Small molecules identified in cow's milk sour cream by LC-MS/MS

Sour cream is cream from cow's milk soured by lactic acid bacteria. A sample was extracted with ethanol and analysed by reverse-phase liquid chromatography with positive-mode tandem mass spectrometry. Compounds were named by matching fragment spectra to reference libraries.

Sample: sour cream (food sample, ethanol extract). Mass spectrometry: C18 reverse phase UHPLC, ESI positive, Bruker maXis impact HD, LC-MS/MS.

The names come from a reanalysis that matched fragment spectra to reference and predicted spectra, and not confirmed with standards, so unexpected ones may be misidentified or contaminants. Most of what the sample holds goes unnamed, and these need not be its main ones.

- CAR 2:0
- Glycerophosphocholine
- Phenylalanine
- Tryptophan
- Tyrosine
- Tyrosyl-proline

Aromatic amino acids, glycerophosphocholine and acetylcarnitine are all expected small components of milk. Tyrosyl-proline is probably a fragment of milk protein, as casein is rich in proline.